gars-1 – Glycine--tRNA ligase in Caenorhabditis elegans

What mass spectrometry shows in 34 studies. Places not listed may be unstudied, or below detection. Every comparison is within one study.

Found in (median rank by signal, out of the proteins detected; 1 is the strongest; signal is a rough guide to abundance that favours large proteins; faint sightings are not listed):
* whole animal	#270 of 4700 (4 studies, 190 to 450)
* whole body	#360 of 4900 (10 studies, middle half 250 to 520)
* embryo	#240 of 1900 (1 study)
* L4 larva	#390 of 3800 (2 studies, 300 to 470)
* larva	#400 of 3300 (1 study)
* dauer larva	#390 of 3100 (1 study)
* gonad	#370 of 2500 (1 study)
* young adult	#270 of 1100 (3 studies, 170 to 360)
* whole organism	#520 of 3800 (7 studies, 360 to 910)
* whole worm	#420 of 1400 (1 study)
* gravid adult	#700 of 3400 (1 study)
* intestine	#600 of 2100 (1 study)
* adult worm	#660 of 2100 (1 study)
* germline	#430 of 720 (1 study)

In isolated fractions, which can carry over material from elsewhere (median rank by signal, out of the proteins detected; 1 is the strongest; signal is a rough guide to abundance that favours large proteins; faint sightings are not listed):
* whole-animal lysate, soluble fraction	#330 of 4000 (1 study)
* whole-animal lysate, insoluble fraction	#320 of 2700 (1 study)
* whole animal, insoluble fraction	#510 of 3900 (1 study)
* L4 larva, mitochondria	#1500 of 5900 (1 study)

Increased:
* added Sip1 vs no added chaperone [insoluble fraction of lysate from non-synchronized hsp-17 deletion Caenorhabditis elegans heated at 37 °C]: 2.5x (n=4)

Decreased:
* adult day 10 vs adult day 1 [single whole adult Caenorhabditis elegans worms]: 1.5x (n=10)
* added Hsp16.2 vs no added chaperone [insoluble fraction of lysate from non-synchronized hsp-17 deletion Caenorhabditis elegans heated at 37 °C]: 2.7x (n=4)

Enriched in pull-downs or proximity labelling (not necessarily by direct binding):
* PID-1 immunoprecipitation from wild type vs from pid-1 mutant [anti-PID-1 immunoprecipitations from nongravid adult Caenorhabditis elegans extracts]: 2.1x (n=4)
* Hsp16.2 pull-down vs pre-immune serum control, at 20 °C [antiserum co-immunoprecipitations from lysate of mixed-stage Caenorhabditis elegans worms]: 2.3x (n=3)

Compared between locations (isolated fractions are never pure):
* gonad vs intestine, tissue pooled from five worms [Caenorhabditis elegans]: 2.6x higher (n=4)
* gonad vs intestine [Caenorhabditis elegans]: 19x higher (n=3)